Polar metabolites in ATF4-knockout human U2OS cells 4 h after AP20187 activation of engineered PERK

These U2OS osteosarcoma cells lack ATF4, the main transcription factor induced by the integrated stress response. They express an engineered PERK that AP20187 activates, so the pathway can be switched on without its ATF4 arm. Cells treated for 4 h were compared with vehicle-treated knockout cells by HILIC LC-MS in negative mode.

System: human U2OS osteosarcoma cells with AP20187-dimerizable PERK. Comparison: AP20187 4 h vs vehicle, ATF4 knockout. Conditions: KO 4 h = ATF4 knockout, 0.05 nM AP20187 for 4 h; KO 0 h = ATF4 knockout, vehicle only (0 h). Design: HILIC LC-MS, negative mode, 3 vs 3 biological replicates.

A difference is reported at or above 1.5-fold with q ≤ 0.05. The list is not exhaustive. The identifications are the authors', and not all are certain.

Of 178 compounds compared, 5 were higher and 3 lower in “KO 4 h” than in “KO 0 h”.

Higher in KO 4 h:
• Orotic acid: 2.9-fold
• Phosphoserine: 2.1-fold
• Galacturonic acid: 2.1-fold
• Dihydroorotic acid: 1.7-fold
• Ribulose 5-phosphate: 1.5-fold

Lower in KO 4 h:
• Aconitic acid: 2.2-fold
• Citric acid: 2-fold
• Glyceraldehyde 3-phosphate: 1.5-fold

Orotic acid and dihydroorotic acid, both intermediates of de novo pyrimidine synthesis, increase even without ATF4. Citrate and aconitate decrease.